RIPK1 – Receptor interacting serine/threonine kinase 1 in Sus scrofa

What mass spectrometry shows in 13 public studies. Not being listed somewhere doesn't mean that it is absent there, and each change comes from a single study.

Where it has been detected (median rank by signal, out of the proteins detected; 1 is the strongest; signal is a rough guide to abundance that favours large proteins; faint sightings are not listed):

peripheral blood mononuclear cells [no. 1400 of 2800 (1 study)]
granulosa cells [no. 1600 of 3700 (2 studies, 1500 to 1700)]
ileum [no. 1500 of 3300 (1 study)]
distal colon [no. 1600 of 3200 (1 study)]
endometrium [no. 2100 of 5100 (1 study)]
lung [no. 2600 of 6100 (1 study)]
proximal colon [no. 2100 of 3500 (1 study)]
duodenum [no. 2100 of 3500 (1 study)]
anterior pituitary cells [no. 2900 of 6400 (1 study)]
pancreas [no. 3000 of 6500 (2 studies, 2800 to 3300)]
jejunum [no. 2300 of 3500 (1 study)]
cecum [no. 2400 of 3500 (1 study)]
pancreatic ductal organoids [no. 3700 of 8300 (1 study)]
pituitary gland [no. 3300 of 6400 (1 study)]
lung [no. 2900 of 4600 (1 study)]
liver [no. 3500 of 5600 (1 study)]